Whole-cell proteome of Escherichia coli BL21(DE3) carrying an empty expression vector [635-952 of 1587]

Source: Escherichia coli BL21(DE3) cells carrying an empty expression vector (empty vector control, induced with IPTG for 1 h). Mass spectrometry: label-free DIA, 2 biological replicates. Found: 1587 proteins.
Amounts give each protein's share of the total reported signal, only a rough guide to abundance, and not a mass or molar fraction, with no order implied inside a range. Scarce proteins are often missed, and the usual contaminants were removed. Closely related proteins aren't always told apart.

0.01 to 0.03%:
symbol,protein
accB,Biotin carboxyl carrier protein of acetyl-CoA carboxylase
alaC,Glutamate-pyruvate aminotransferase AlaC
alr,"Alanine racemase, biosynthetic"
anmK,Anhydro-N-acetylmuramic acid kinase
aphA,Class B acid phosphatase
apt,Adenine phosphoribosyltransferase
araF,L-arabinose-binding periplasmic protein
arnD,Probable 4-deoxy-4-formamido-L-arabinose-phosphoundecaprenol deformylase ArnD
aroA,3-phosphoshikimate 1-carboxyvinyltransferase
aroB,3-dehydroquinate synthase
artP,Arginine transport ATP-binding protein ArtP
asnB,Asparagine synthetase B [glutamine-hydrolyzing]
atpC,ATP synthase epsilon chain
basR,Transcriptional regulatory protein BasR
betB,Betaine aldehyde dehydrogenase
blc,Outer membrane lipoprotein Blc
cdd,Cytidine deaminase
cmk,Cytidylate kinase
coaBC,Coenzyme A biosynthesis bifunctional protein CoaBC
crl,Sigma factor-binding protein Crl
cydC,Glutathione/L-cysteine transport system ATP-binding/permease protein CydC
cyoA,Cytochrome bo(3) ubiquinol oxidase subunit 2
cysB,HTH-type transcriptional regulator CysB
cysG,Siroheme synthase
cysH,Phosphoadenosine 5'-phosphosulfate reductase
dadX,"Alanine racemase, catabolic"
damX,Cell division protein DamX
dapB,4-hydroxy-tetrahydrodipicolinate reductase
dapE,Succinyl-diaminopimelate desuccinylase
dapF,Diaminopimelate epimerase
darP,Dual-action ribosomal maturation protein DarP
dcd,dCTP deaminase
dcuA,C4-dicarboxylate transporter DcuA
ddlA,D-alanine--D-alanine ligase A
ddpA,"Probable D,D-dipeptide-binding periplasmic protein DdpA"
def,Peptide deformylase
deoC,Deoxyribose-phosphate aldolase
dnaE,DNA polymerase III subunit alpha
dnaX,DNA polymerase III subunit tau
elaB,Protein ElaB
emrA,Multidrug export protein EmrA
engB,Probable GTP-binding protein EngB
eptA,Phosphoethanolamine transferase EptA
fabZ,3-hydroxyacyl-[acyl-carrier-protein] dehydratase FabZ
fadB,Fatty acid oxidation complex subunit alpha
fadE,Acyl-coenzyme A dehydrogenase
fadR,Fatty acid metabolism regulator protein
fldA,Flavodoxin 1
fmt,Methionyl-tRNA formyltransferase
fpr,Flavodoxin/ferredoxin--NADP reductase
frmA,S-(hydroxymethyl)glutathione dehydrogenase
frsA,Esterase FrsA
fruA,PTS system fructose-specific EIIB'BC component
ftsE,Cell division ATP-binding protein FtsE
fucI,L-fucose isomerase
gcd,Quinoprotein glucose dehydrogenase
gdhA,NADP-specific glutamate dehydrogenase
glaH,Glutarate 2-hydroxylase
gldA,Glycerol dehydrogenase
glnB,Nitrogen regulatory protein P-II 1
glnE,Bifunctional glutamine synthetase adenylyltransferase/adenylyl-removing enzyme
glnQ,Glutamine transport ATP-binding protein GlnQ
gloA,Lactoylglutathione lyase
gloB,Hydroxyacylglutathione hydrolase GloB
glpQ,"Glycerophosphodiester phosphodiesterase, periplasmic"
gltD,Glutamate synthase [NADPH] small chain
gltS,Sodium/glutamate symporter
gpmI,"2,3-bisphosphoglycerate-independent phosphoglycerate mutase"
gpsA,Glycerol-3-phosphate dehydrogenase [NAD(P)+]
greA,Transcription elongation factor GreA
gsiB,Glutathione-binding protein GsiB
gss,Bifunctional glutathionylspermidine synthetase/amidase
hcxB,Hydroxycarboxylate dehydrogenase B
hdhA,7alpha-hydroxysteroid dehydrogenase
hemE,Uroporphyrinogen decarboxylase
hemN,Oxygen-independent coproporphyrinogen III oxidase
hisA,1-(5-phosphoribosyl)-5-[(5-phosphoribosylamino)methylideneamino] imidazole-4-carboxamide isomerase
hisC,Histidinol-phosphate aminotransferase
hisD,Histidinol dehydrogenase
hscA,Chaperone protein HscA
hxpB,Hexitol phosphatase B
iclR,Transcriptional repressor IclR
ilvA,L-threonine dehydratase biosynthetic IlvA
ilvB,Acetolactate synthase isozyme 1 large subunit
kdsB,3-deoxy-manno-octulosonate cytidylyltransferase
lacI,Lactose operon repressor
lapB,Lipopolysaccharide assembly protein B
lepB,Signal peptidase I
lexA,LexA repressor
loiP,Metalloprotease LoiP
lolD,Lipoprotein-releasing system ATP-binding protein LolD
lplA,Lipoate-protein ligase A
lpxA,Acyl-[acyl-carrier-protein]--UDP-N-acetylglucosamine O-acyltransferase
lpxB,Lipid-A-disaccharide synthase
lpxD,UDP-3-O-(3-hydroxymyristoyl)glucosamine N-acyltransferase
ltaE,Low specificity L-threonine aldolase
manZ,PTS system mannose-specific EIID component
maoP,Macrodomain Ori protein
mdoD,Glucans biosynthesis protein D
mdoH,Glucans biosynthesis glucosyltransferase H
melB,Melibiose permease
metC,Cystathionine beta-lyase MetC
metL,Bifunctional aspartokinase/homoserine dehydrogenase 2
mlaA,Intermembrane phospholipid transport system lipoprotein MlaA
mnmE,tRNA modification GTPase MnmE
moaB,Molybdenum cofactor biosynthesis protein B
moeA,Molybdopterin molybdenumtransferase
mpl,"UDP-N-acetylmuramate--L-alanyl-gamma-D-glutamyl-meso-2,6-diaminoheptandioate ligase"
mppA,Periplasmic murein peptide-binding protein MppA
msbA,ATP-dependent lipid A-core flippase
mscS,Small-conductance mechanosensitive channel
mtlD,Mannitol-1-phosphate 5-dehydrogenase
mukE,Chromosome partition protein MukE
murF,UDP-N-acetylmuramoyl-tripeptide--D-alanyl-D-alanine ligase
murG,UDP-N-acetylglucosamine--N-acetylmuramyl-(pentapeptide) pyrophosphoryl-undecaprenol N-acetylglucosamine transferase
nadC,Nicotinate-nucleotide pyrophosphorylase [carboxylating]
nagA,N-acetylglucosamine-6-phosphate deacetylase
nagB,Glucosamine-6-phosphate deaminase
nagC,DNA-binding transcriptional dual regulator NagC
nagD,Ribonucleotide monophosphatase NagD
nagZ,Beta-hexosaminidase
nanE,Putative N-acetylmannosamine-6-phosphate 2-epimerase
narP,Nitrate/nitrite response regulator protein NarP
nfi,Endonuclease V
nrdD,Anaerobic ribonucleoside-triphosphate reductase
nudE,ADP compounds hydrolase NudE
nudJ,Phosphatase NudJ
nuoA,NADH-quinone oxidoreductase subunit A
nuoH,NADH-quinone oxidoreductase subunit H
nupC,Nucleoside permease NupC
nusB,Transcription antitermination protein NusB
obgE,GTPase ObgE/CgtA
otsA,Trehalose-6-phosphate synthase
paeA,Polyamine export protein
panZ,PanD regulatory factor
parC,DNA topoisomerase 4 subunit A
pdxH,Pyridoxine/pyridoxamine 5'-phosphate oxidase
pdxJ,Pyridoxine 5'-phosphate synthase
pepT,Peptidase T
pheA,Bifunctional chorismate mutase/prephenate dehydratase
pliG,Inhibitor of g-type lysozyme
potD,Spermidine/putrescine-binding periplasmic protein
ppk,Polyphosphate kinase
prpB,2-methylisocitrate lyase
prpC,2-methylcitrate synthase
prpD,2-methylcitrate dehydratase
pspE,Thiosulfate sulfurtransferase PspE
ptsG,PTS system glucose-specific EIICB component
ptsN,Nitrogen regulatory protein
ptsP,Phosphoenolpyruvate-dependent phosphotransferase system
purH,Bifunctional purine biosynthesis protein PurH
purL,Phosphoribosylformylglycinamidine synthase
purR,HTH-type transcriptional repressor PurR
putP,Sodium/proline symporter
pyrE,Orotate phosphoribosyltransferase
pyrF,Orotidine 5'-phosphate decarboxylase
pyrI,Aspartate carbamoyltransferase regulatory chain
queC,7-cyano-7-deazaguanine synthase
raiA,Ribosome-associated inhibitor A
rapZ,RNase adapter protein RapZ
rbfA,30S ribosome-binding factor
rbsB,Ribose import binding protein RbsB
rcsF,Outer membrane lipoprotein RcsF
relA,GTP pyrophosphokinase
rfbB,"dTDP-glucose 4,6-dehydratase 1"
ribC,Riboflavin synthase
rihA,Pyrimidine-specific ribonucleoside hydrolase RihA
rimM,Ribosome maturation factor RimM
rimP,Ribosome maturation factor RimP
rlmI,Ribosomal RNA large subunit methyltransferase I
rlmJ,Ribosomal RNA large subunit methyltransferase J
rlmL,Ribosomal RNA large subunit methyltransferase K/L
rlmN,Dual-specificity RNA methyltransferase RlmN
rng,Ribonuclease G
rob,Right origin-binding protein
roxA,Ribosomal protein uL16 3-hydroxylase
rph,Truncated inactive ribonuclease PH
rplW,Large ribosomal subunit protein uL23
rpmG,Large ribosomal subunit protein bL33
rpoN,RNA polymerase sigma-54 factor
rseB,Sigma-E factor regulatory protein RseB
rsmB,Ribosomal RNA small subunit methyltransferase B
rsmC,Ribosomal RNA small subunit methyltransferase C
rsmG,Ribosomal RNA small subunit methyltransferase G
rsuA,Ribosomal small subunit pseudouridine synthase A
ruvB,Holliday junction branch migration complex subunit RuvB
sdhC,Succinate dehydrogenase cytochrome b556 subunit
seqA,Negative modulator of initiation of replication
slp,Outer membrane protein Slp
sodA,Superoxide dismutase [Mn]
sohB,Probable protease SohB
spoT,Bifunctional (p)ppGpp synthase/hydrolase SpoT
sppA,Protease 4
sra,Stationary-phase-induced ribosome-associated protein
sspB,Stringent starvation protein B
stpA,DNA-binding protein StpA
suhB,Nus factor SuhB
tam,Trans-aconitate 2-methyltransferase
tas,Protein tas
thiB,Thiamine-binding periplasmic protein
thiD,Hydroxymethylpyrimidine/phosphomethylpyrimidine kinase
thiI,tRNA sulfurtransferase
thyA,Thymidylate synthase
tolC,Outer membrane protein TolC
trmJ,tRNA (cytidine/uridine-2'-O-)-methyltransferase TrmJ
trpA,Tryptophan synthase alpha chain
trpB,Tryptophan synthase beta chain
truD,tRNA pseudouridine synthase D
tsaC,Threonylcarbamoyl-AMP synthase
uacR,Putative uric acid sigma-54-dependent transcriptional regulator UacR
ubiB,Probable protein kinase UbiB
ubiE,Ubiquinone/menaquinone biosynthesis C-methyltransferase UbiE
ubiG,Ubiquinone biosynthesis O-methyltransferase
ubiH,2-octaprenyl-6-methoxyphenol hydroxylase
ubiK,Ubiquinone biosynthesis accessory factor UbiK
udk,Uridine kinase
ushA,Protein UshA
uup,ATP-binding protein Uup
uvrD,DNA helicase II
uxuB,D-mannonate oxidoreductase
wzzB,Chain length determinant protein
xdhD,Probable hypoxanthine oxidase XdhD
xseA,Exodeoxyribonuclease 7 large subunit
xseB,Exodeoxyribonuclease 7 small subunit
yagU,Inner membrane protein YagU
yajL,Protein/nucleic acid deglycase 3
ybaB,Nucleoid-associated protein YbaB
ybaK,Cys-tRNA(Pro)/Cys-tRNA(Cys) deacylase YbaK
ybeD,UPF0250 protein YbeD
ybhG,UPF0194 membrane protein YbhG
ycaO,Ribosomal protein S12 methylthiotransferase accessory factor YcaO
ycdY,Chaperone protein YcdY
yceB,Uncharacterized lipoprotein YceB
yceH,UPF0502 protein YceH
ycgM,Oxaloacetate tautomerase YcgM
yciK,Uncharacterized oxidoreductase YciK
yciN,Protein YciN
yciT,Uncharacterized HTH-type transcriptional regulator YciT
ydcS,Bifunctional polyhydroxybutyrate synthase / ABC transporter periplasmic binding protein
ydiJ,D-2-hydroxyglutarate dehydrogenase
ydiZ,Uncharacterized protein YdiZ
yebV,Uncharacterized protein YebV
yecD,Isochorismatase family protein YecD
yehZ,Glycine betaine-binding protein YehZ
yeiG,S-formylglutathione hydrolase YeiG
yeiP,Elongation factor P-like protein
yejK,Nucleoid-associated protein YejK
yfcH,Epimerase family protein YfcH
yfgD,Uncharacterized protein YfgD
yfgM,Ancillary SecYEG translocon subunit
yggL,Uncharacterized protein YggL
yggX,Probable Fe(2+)-trafficking protein
ygiF,Inorganic triphosphatase
ygiM,Uncharacterized protein YgiM
ygiW,Protein YgiW
ygjR,Uncharacterized oxidoreductase YgjR
yhbY,RNA-binding protein YhbY
yhjJ,Protein YhjJ
yiaD,Probable lipoprotein YiaD
yibT,Uncharacterized protein YibT
yicH,AsmA family protein YicH
yidR,Uncharacterized protein YidR
yigB,5-amino-6-(5-phospho-D-ribitylamino)uracil phosphatase YigB
yigL,Pyridoxal phosphate phosphatase YigL
yiiM,Protein YiiM
yjaG,Uncharacterized protein YjaG
yjbR,Uncharacterized protein YjbR
yjdC,HTH-type transcriptional regulator YjdC
yjdM,Protein YjdM
yjgR,Uncharacterized protein YjgR
yjiA,Zinc chaperone YjiA
ylaC,Inner membrane protein YlaC
yphF,ABC transporter periplasmic-binding protein YphF
ysgA,Putative carboxymethylenebutenolidase
ytfJ,Uncharacterized protein YtfJ
zapA,Cell division protein ZapA
zapD,Cell division protein ZapD
zapE,Cell division protein ZapE
zntA,Zinc/cadmium/lead-transporting P-type ATPase

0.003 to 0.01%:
gene,protein
alaA,Glutamate-pyruvate aminotransferase AlaA
corC,Magnesium and cobalt efflux protein CorC
csdE,Sulfur acceptor protein CsdE
cspD,Cold shock-like protein CspD
dhaM,"PEP-dependent dihydroxyacetone kinase, phosphoryl donor subunit DhaM"
dsdA,D-serine dehydratase
era,GTPase Era
fadM,Long-chain acyl-CoA thioesterase FadM
folX,Dihydroneopterin triphosphate 2'-epimerase
gpmB,Probable phosphoglycerate mutase GpmB
gppA,"Guanosine-5'-triphosphate,3'-diphosphate pyrophosphatase"
hexR,HTH-type transcriptional regulator HexR
hybD,Hydrogenase 2 maturation protease
iscA,Iron-binding protein IscA
ispA,Farnesyl diphosphate synthase
ligA,DNA ligase
lptE,LPS-assembly lipoprotein LptE
lptF,Lipopolysaccharide export system permease protein LptF
mnmG,tRNA uridine 5-carboxymethylaminomethyl modification enzyme MnmG
msrC,Free methionine-R-sulfoxide reductase
mukF,Chromosome partition protein MukF
nlpA,Lipoprotein 28
nuoL,NADH-quinone oxidoreductase subunit L
nuoN,NADH-quinone oxidoreductase subunit N
oppB,Oligopeptide transport system permease protein OppB
pntB,NAD(P) transhydrogenase subunit beta
ppiC,Peptidyl-prolyl cis-trans isomerase C
pyrH,Uridylate kinase
rimO,Ribosomal protein uS12 methylthiotransferase RimO
truA,tRNA pseudouridine synthase A
truB,tRNA pseudouridine synthase B
tyrR,HTH-type transcriptional regulatory protein TyrR
wecC,UDP-N-acetyl-D-mannosamine dehydrogenase
xylF,D-xylose-binding periplasmic protein
ybaE,Uncharacterized protein YbaE
ycfH,Uncharacterized metal-dependent hydrolase YcfH
ydcJ,2-oxoadipate dioxygenase/decarboxylase
yeeN,Probable transcriptional regulatory protein YeeN
ygiC,Putative acid--amine ligase YgiC